**Skin mucus proteome of unexposed juvenile common carp (Cyprinus carpio) (rows 1–275 of 826)**

Mucus was scraped from the body surface of juvenile common carp with glass slides, avoiding the belly near the anal pore, and its proteins were identified by shotgun LC-MS/MS. These fish had not been exposed to the parasite and serve as the baseline for a study of white spot disease. Fish skin mucus carries secreted defence molecules along with sloughed epidermal cells.

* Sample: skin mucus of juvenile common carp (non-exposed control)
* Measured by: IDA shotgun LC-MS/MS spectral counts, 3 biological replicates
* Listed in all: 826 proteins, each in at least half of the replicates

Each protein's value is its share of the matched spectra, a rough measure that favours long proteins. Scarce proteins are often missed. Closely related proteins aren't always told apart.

* A0A8C1QWH9 (Keratin 8)  8.5%
* LOC109084323 (Keratin, type I cytoskeletal 47 kDa-like)  6.1%
* lgals4 (Uncharacterized protein lgals4 isoform X1)  5.1%
* actb (Actin, cytoplasmic 1)  4.8%
* LOC109106327 (Keratin, type I cytoskeletal 13-like)  4.5%
* A0A8C1TC95 (Keratin 5)  2.5%
* LOC109047310 (IF rod domain-containing protein)  1.4%
* LOC109101654 (Tubulin beta chain)  1.2%
* LOC109067524 (Elongation factor 1-alpha)  1.1%
* LOC109070342 (ATP synthase subunit beta)  1%
* A0A8C2EEU6 (Histone H2A)  0.98%
* LOC109105659 (Elongation factor 2)  0.87%
* si:ch211-113a14.6 (Uncharacterized protein si:ch211-113a14.6 isoform X2)  0.86%
* LOC109077176 (neuroblast differentiation-associated protein AHNAK-like)  0.85%
* LOC109084359 (Keratin, type I cytoskeletal 47 kDa-like)  0.77%
* LOC109097339 (Histone H2B)  0.76%
* A0A8C2JCV7 (Macrophage-capping protein)  0.75%
* LOC109097342 (Heat shock cognate 71 kDa protein)  0.73%
* A0A8C1XWB5 (Serotransferrin)  0.71%
* A0A8C1TU10 (Myosin-9)  0.64%
* LOC109084454 (Filamin-A-like)  0.64%
* LOC109112079 (Keratin 91)  0.58%
* LOC109052330 (Tubulin alpha chain)  0.55%
* LOC109104020 (Alpha-actinin-4)  0.55%
* LOC109110404 (Heat shock protein 90, alpha (cytosolic), class A member 1, tandem duplicate 2)  0.54%
* LOC109111416 (14-3-3 protein beta/alpha-A-like)  0.53%
* scinlb (Macrophage-capping protein)  0.53%
* LOC109069177 (Intermediate filament protein ON3-like)  0.48%
* LOC109087738 (glyceraldehyde-3-phosphate dehydrogenase (phosphorylating))  0.45%
* LOC109053863 (calpain-9-like)  0.44%
* A0A8C2GGA6 (Desmoplakin b)  0.43%
* LOC122135082 (Transketolase)  0.43%
* ApoAI (Apolipoprotein A-I)  0.42%
* LOC109071380 (L-lactate dehydrogenase)  0.42%
* cap1 (Adenylyl cyclase-associated protein)  0.4%
* A0A8C2AL40 (Lymphocyte cytosolic protein 1 (L-plastin))  0.38%
* LOC109051528 (Keratin 15)  0.38%
* ppiab (peptidylprolyl isomerase)  0.36%
* LOC122142494 (N-acetylneuraminate-9-phosphate synthase)  0.36%
* LOC122142507 (Histone H2A-like)  0.35%
* LOC109045953 (ATP synthase subunit alpha)  0.34%
* col1a2 (Collagen alpha-2(I) chain)  0.34%
* apoa2 (Uncharacterized LOC109058446)  0.34%
* LOC109080967 (Endoplasmic reticulum chaperone BIP)  0.34%
* LOC109050698 (Protein disulfide-isomerase)  0.34%
* LOC109057142 (Major vault protein)  0.32%
* dspa (Desmoplakin a)  0.32%
* LOC109046179 (Transitional endoplasmic reticulum ATPase)  0.32%
* LOC109107343 (14-3-3 protein beta/alpha-A)  0.31%
* LOC122140625 (epiplakin-like)  0.3%
* capns1a (Calpain small subunit 1a)  0.3%
* p4hb (Protein disulfide-isomerase)  0.3%
* LOC109067515 (Epithelial cell adhesion molecule-like)  0.29%
* LOC109102979 (Lysine--tRNA ligase)  0.29%
* LOC122134115 (Malate dehydrogenase)  0.29%
* actr3 (Actin-related protein 3)  0.29%
* LOC122145709 (Histone H2A-like)  0.28%
* pfn1 (Profilin)  0.28%
* LOC109049748 (Periplakin-like)  0.27%
* A0A8C2AY53 (Ig-like domain-containing protein)  0.27%
* LOC109100935 (creatine kinase)  0.27%
* A0A8C1PU35 (Calpastatin)  0.26%
* LOC109047303 (Keratin, type I cytoskeletal 19-like)  0.26%
* tfa (Serotransferrin)  0.26%
* A0A8C2GA41 (Calpain-2 catalytic subunit)  0.26%
* A0A8C1QHL1 (Protein-arginine deiminase)  0.25%
* LOC109105905 (Ictacalcin)  0.25%
* A0A8C1VDR5 (Annexin)  0.25%
* LOC109097335 (Heat shock cognate 71 kDa protein)  0.25%
* agr2 (Anterior gradient protein 2 homolog)  0.24%
* A0A8C2II97 (Rab GDP dissociation inhibitor)  0.24%
* LOC109095101 (Tubulin alpha chain)  0.23%
* A0A8C2H773 (Peroxiredoxin-2)  0.23%
* A0A8C2K1E1 (Glycerol-3-phosphate dehydrogenase)  0.22%
* LOC109052669 (Actin, alpha cardiac muscle 1-like)  0.22%
* LOC109057033 (40S ribosomal protein SA)  0.22%
* LOC122148519 (Galectin)  0.21%
* LOC109051632 (Glutamate dehydrogenase 1, mitochondrial)  0.21%
* A0A8C1JMT8 (calpain-2)  0.21%
* LOC122145261 (Ubiquitin-ribosomal protein eS31 fusion protein)  0.21%
* LOC109065355 (Polyunsaturated fatty acid 5-lipoxygenase-like)  0.21%
* LOC109057983 (RNA helicase)  0.21%
* A0A8C2B3U9 (Adenosylhomocysteinase)  0.2%
* LOC109102149 (Cofilin 1)  0.2%
* LOC109100973 (Non-selective voltage-gated ion channel VDAC2)  0.2%
* LOC109047590 (phosphopyruvate hydratase)  0.2%
* LOC109066466 (Protein disulfide-isomerase)  0.2%
* A0A8C1JW93 (Ribosomal protein L4)  0.19%
* LOC109049282 (Bifunctional purine biosynthesis protein ATIC)  0.19%
* LOC109081070 (Protein disulfide-isomerase)  0.19%
* LOC109093826 (Histone H1)  0.19%
* hpxb (Hemopexin)  0.19%
* LOC109066356 (Lamin-B2-like)  0.18%
* LOC109051502 (Junction plakoglobin-like isoform X1)  0.18%
* LOC109110574 (WD repeat-containing protein 1-like)  0.18%
* ARP (60S acidic ribosomal protein P0)  0.18%
* LOC109101405 (Envoplakin-like)  0.18%
* LOC109082092 (Nucleolin)  0.17%
* cltca (Clathrin heavy chain)  0.17%
* col1a1b (Collagen, type I, alpha 1b isoform X1)  0.17%
* LOC109071019 (14-3-3 protein beta/alpha-A-like)  0.17%
* LOC109053368 (Uncharacterized protein LOC109053368)  0.17%
* LOC109097019 (Fructose-bisphosphate aldolase)  0.16%
* LOC109110905 (E1 ubiquitin-activating enzyme)  0.16%
* LOC109102111 (ADP/ATP translocase)  0.16%
* LOC122133997 (Fructose-bisphosphate aldolase)  0.16%
* RPS3A (Small ribosomal subunit protein eS1)  0.16%
* LOC109088001 (Serine/threonine-protein phosphatase 2A 65 kDa regulatory subunit A alpha isoform)  0.15%
* LOC109077331 (Keratin, type I cytoskeletal 18-like isoform X1)  0.15%
* A0A8C1MFC7 (Si:dkey-65b12.6)  0.15%
* eno3 (Beta-enolase)  0.15%
* LOC109070384 (ATP synthase subunit beta)  0.15%
* LOC122138260 (Peptidyl-prolyl cis-trans isomerase)  0.15%
* A0A8C1SNQ1 (Calpain-2 catalytic subunit)  0.15%
* A0A8C1ML63 (von Willebrand factor A domain containing 5A)  0.14%
* LOC109109902 (Elongation factor 1-gamma-like)  0.14%
* pkma (Pyruvate kinase PKM)  0.14%
* LOC109054211 (Annexin)  0.14%
* rps3 (DNA-(apurinic or apyrimidinic site) lyase)  0.14%
* anxa5b (Annexin A5b)  0.14%
* bhmt (Betaine--homocysteine S-methyltransferase 1)  0.14%
* LOC109111053 (Tropomyosin 3)  0.14%
* LOC109090671 (60S ribosomal protein L7a)  0.14%
* LOC109054782 (Macrophage-capping protein)  0.14%
* LOC109090487 (glutathione transferase)  0.14%
* cfl1l (Cofilin-2-like)  0.14%
* LOC109083873 (Annexin)  0.13%
* cct6a (Chaperonin containing TCP1, subunit 6A (zeta 1))  0.13%
* LOC109096106 (High mobility group protein B2)  0.13%
* LOC122138502 (60 kDa heat shock protein, mitochondrial)  0.13%
* A0A8C1UAN5 (Fructose-bisphosphate aldolase)  0.13%
* LOC122136657 (Uncharacterized protein LOC122136657)  0.13%
* LOC109104877 (Cell division control protein 42 homolog)  0.12%
* LOC109102830 (RNA helicase)  0.12%
* A0A8C2DCP3 (creatine kinase)  0.12%
* LOC109066337 (High mobility group protein B2)  0.12%
* rpl12 (Large ribosomal subunit protein uL11)  0.12%
* LOC109067076 (Macrophage-capping protein)  0.12%
* A0A8C1UR06 (F-actin-capping protein subunit beta)  0.12%
* LOC109090684 (Tubulin alpha chain)  0.12%
* A0A9R1SCS1 (Coronin)  0.12%
* LOC109085275 (legumain)  0.12%
* LOC109055720 (Tubulin beta chain)  0.12%
* LOC109094323 (40S ribosomal protein S4)  0.12%
* LOC109107614 (40S ribosomal protein S7)  0.12%
* LOC109063884 (Endoplasmin)  0.12%
* LOC109112540 (Alpha-1-antitrypsin homolog)  0.12%
* LOC109083951 (Serpin B6)  0.11%
* fgg (Fibrinogen gamma chain)  0.11%
* A0A8C1K1X2 (Keratin, type I cytoskeletal 18-like)  0.11%
* LOC122145961 (peptidylprolyl isomerase)  0.11%
* A0A8C1LLY0 (carbonyl reductase (NADPH))  0.11%
* LOC122145723 (Histone H3)  0.11%
* rps8a (40S ribosomal protein S8)  0.11%
* LOC109045331 (Periplakin)  0.11%
* LOC109072807 (Histone H1)  0.11%
* actb1 (Actin, cytoplasmic 1)  0.11%
* LOC109085763 (Antihemorrhagic factor cHLP-B-like isoform X1)  0.11%
* A0A8C2GN92 (Complement component c3a, duplicate 6)  0.1%
* A0A8C2C4F9 (Protein S100)  0.1%
* A0A8C1TLK7 (Programmed cell death 6-interacting protein)  0.1%
* LOC109079907 (Plastin-3)  0.1%
* LOC109073954 (Adenylate kinase isoenzyme 1)  0.1%
* LOC109045445 (Far upstream element-binding protein 1-like isoform X1)  0.1%
* LOC109059294 (Intermediate filament protein ON3-like)  0.1%
* LOC109107281 (small monomeric GTPase)  0.099%
* coro1ca (Coronin)  0.099%
* krt4 (Keratin, type II cytoskeletal 4)  0.096%
* LOC109053879 (collagen alpha-1(I) chain-like)  0.095%
* LOC122142340 (Peptidyl-prolyl cis-trans isomerase)  0.095%
* LOC109044821 (Proteasome 20S subunit alpha 8)  0.094%
* LOC109079016 (Caspase a-like)  0.094%
* A0A8C1NVY1 (Malate dehydrogenase)  0.093%
* LOC109091481 (Actin-related protein 2/3 complex subunit 4)  0.093%
* LOC109094578 (Lamin-A-like)  0.092%
* A0A8C1RAY1 (Plectin b)  0.091%
* pabpc1a (Polyadenylate-binding protein)  0.09%
* bgna (Biglycan)  0.089%
* A0A8C2J2V0 (Aldehyde dehydrogenase 9 family member A1)  0.089%
* ahnak (Neuroblast differentiation-associated protein AHNAK)  0.088%
* LOC109049724 (Proteasome activator complex subunit 1)  0.088%
* capn2l (calpain-2)  0.087%
* LOC109054118 (Small ribosomal subunit protein uS5)  0.086%
* anxa1a (Annexin)  0.086%
* LOC109103250 (14-3-3 protein epsilon)  0.086%
* lgals3b (Galectin)  0.086%
* snd1 (Staphylococcal nuclease domain-containing protein)  0.086%
* LOC109060564 (Large ribosomal subunit protein uL18)  0.086%
* LOC109051492 (Junction plakoglobin a)  0.084%
* A0A8C1KL31 (Karyopherin (importin) beta 1)  0.084%
* LOC122146145 (Large ribosomal subunit protein uL2)  0.084%
* LOC109085805 (Annexin A2-like)  0.082%
* zgc:114188 (Small ribosomal subunit protein eS17)  0.082%
* LOC109054846 (Spectrin alpha, non-erythrocytic 1)  0.082%
* LOC109102344 (Cystatin-B)  0.082%
* A0A8C1V331 (Peptidyl-prolyl cis-trans isomerase)  0.082%
* LOC109099366 (Collagen alpha-1(I) chain isoform X1)  0.08%
* LOC109064700 (Ezrin-like)  0.08%
* LOC122140454 (Epidermal differentiation-specific protein-like)  0.08%
* vclb (Vinculin)  0.08%
* ywhaqb (14-3-3 protein theta)  0.08%
* A0A8C1UL41 (Keratin 17)  0.079%
* atp6v1aa (H(+)-transporting two-sector ATPase)  0.078%
* serbp1a (SERPINE1 mRNA binding protein 1a isoform X1)  0.078%
* A0A8C1RUH7 (GTP-binding nuclear protein Ran)  0.078%
* LOC109096700 (Alpha-2-macroglobulin-like)  0.078%
* LOC109047943 (Keratin, type I cytoskeletal 18)  0.076%
* pkp3a (Plakophilin-3a)  0.076%
* cct2 (T-complex protein 1 subunit beta)  0.076%
* LOC109064818 (Large ribosomal subunit protein uL3)  0.075%
* A0A8C1V5Q0 (Small ribosomal subunit protein uS11)  0.075%
* lum (Lumican)  0.074%
* LOC109104501 (Triosephosphate isomerase)  0.074%
* capn2b (calpain-2)  0.073%
* LOC109073812 (Apolipoprotein A-I)  0.073%
* LOC109098709 (Collagen alpha-1(VI) chain-like)  0.072%
* LOC109057051 (Copine-3)  0.072%
* A0A8C1XSB4 (Macrophage-capping protein)  0.071%
* LOC109077394 (Inositol polyphosphate 1-phosphatase)  0.071%
* psme2 (Proteasome activator complex subunit 2)  0.071%
* LOC109052754 (Large ribosomal subunit protein eL21)  0.071%
* A0A8C2IY51 (Hemoglobin subunit alpha)  0.071%
* LOC109062666 (Annexin)  0.07%
* A0A8C1V3Z7 (Annexin)  0.069%
* LOC109088184 (Malate dehydrogenase)  0.069%
* A0A8C2B9L9 (F-actin-capping protein subunit alpha)  0.069%
* A0A8C1YY25 (Keratin 17)  0.069%
* pcxa (Pyruvate carboxylase)  0.067%
* A0A8C1U009 (Synaptotagmin binding, cytoplasmic RNA interacting protein, like)  0.067%
* LOC109065322 (T-complex protein 1 subunit alpha)  0.067%
* LOC109086920 (Large ribosomal subunit protein eL6)  0.067%
* LOC122137462 (Annexin A3-like)  0.065%
* A0A8C1L4T5 (Inositol polyphosphate 1-phosphatase)  0.065%
* LOC122134006 (GDP-mannose 4,6 dehydratase)  0.065%
* LOC109104522 (Small ribosomal subunit protein uS7)  0.065%
* LOC109064365 (Calpain 9)  0.065%
* cct4 (T-complex protein 1 subunit delta)  0.065%
* LOC122139577 (Glutamine amidotransferase-like class 1 domain-containing protein 3A, mitochondrial)  0.065%
* LOC109073027 (Protein S100)  0.063%
* LOC109054054 (Major vault protein)  0.063%
* LOC109067533 (Adenylyl cyclase-associated protein)  0.063%
* gapdhs (Glyceraldehyde-3-phosphate dehydrogenase)  0.063%
* RAB7 (RAB7)  0.063%
* fga (Fibrinogen alpha chain)  0.063%
* LOC109102209 (Heterogeneous nuclear ribonucleoprotein A/B)  0.063%
* LOC109101980 (High mobility group protein B2)  0.061%
* A0A8C1TYD5 (Malate dehydrogenase)  0.061%
* LOC109112081 (Keratin, type 1, gene 19d)  0.061%
* A0A8C1QQ22 (Talin 1)  0.061%
* LOC109088790 (60S ribosomal protein L13)  0.06%
* LOC122140051 (Serpin B6)  0.059%
* A0A8C1V068 (Hemoglobin subunit beta-like)  0.059%
* evpla (Envoplakin a)  0.059%
* LOC109064254 (Nicotinamide phosphoribosyltransferase)  0.059%
* A0A8C2GSW6 (Calpain, small subunit 1 a)  0.059%
* LOC109095102 (Tubulin alpha chain)  0.059%
* psma5 (Proteasome subunit alpha type)  0.059%
* LOC109068245 (EF-hand domain-containing protein D2-like)  0.059%
* EIF3A (Eukaryotic translation initiation factor 3 subunit A)  0.059%
* LOC109083037 (Annexin)  0.059%
* LOC109046106 (POF1B actin binding protein)  0.059%
* LOC109105199 (T-complex protein 1 subunit gamma)  0.059%
* LOC109108882 (Uncharacterized protein LOC109108882)  0.057%
* LOC109072233 (26S proteasome regulatory subunit 4)  0.057%
* A0A8C1S4S8 (Profilin)  0.057%
* LOC109112643 (Protein disulfide-isomerase A6)  0.057%
* LOC109055786 (14-3-3 protein beta/alpha-A-like)  0.057%
* ctnna1 (Catenin alpha-1)  0.057%
* LOC122139425 (Glutathione S-transferase omega)  0.057%
* rpl23a (Large ribosomal subunit protein uL23)  0.057%
* A0A8C2DR60 (PurE domain-containing protein)  0.057%
* aldh6a1 (Methylmalonate-semialdehyde/malonate-semialdehyde dehydrogenase [acylating], mitochondrial)  0.057%
* A0A8C2AXC6 (ATP synthase subunit alpha)  0.057%
* taldo1 (Transaldolase)  0.057%
* cfl1 (Cofilin-2-like)  0.057%

Epidermal keratins, cytoplasmic actin and a galectin-4-like lectin lead the list, which fits mucus that carries many shed epithelial cells. Plasma proteins such as serotransferrin and apolipoprotein A-I appear at lower levels. This suggests some blood or plasma exudate, which is common in scraped fish mucus.